# Homocysteine thiolactone

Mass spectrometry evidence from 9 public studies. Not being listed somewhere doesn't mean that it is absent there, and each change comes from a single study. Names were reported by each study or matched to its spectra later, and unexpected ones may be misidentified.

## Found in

  blood serum (Canis lupus familiaris) | 1 study
  blood plasma (Homo sapiens) | 1 study
  urine (Homo sapiens) | 1 study
  feces (Homo sapiens) | 1 study
  iPSC-derived forebrain neurons (Homo sapiens) | 1 study
  iPSC-derived forebrain excitatory neurons (Homo sapiens) | 1 study
  hypothalamus neurons (Mus musculus) | 1 study
  blood plasma (Mus musculus) | 1 study
  flag leaf (Triticum aestivum) | 1 study

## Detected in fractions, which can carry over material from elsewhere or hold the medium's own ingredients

  cultured cells, ethyl acetate extract of culture broth (Escherichia coli) | 1 study

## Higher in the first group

  human iPSC-derived forebrain excitatory neurons after 4 weeks of maturation; fragile X syndrome vs isogenic control: 4.1× (n=3)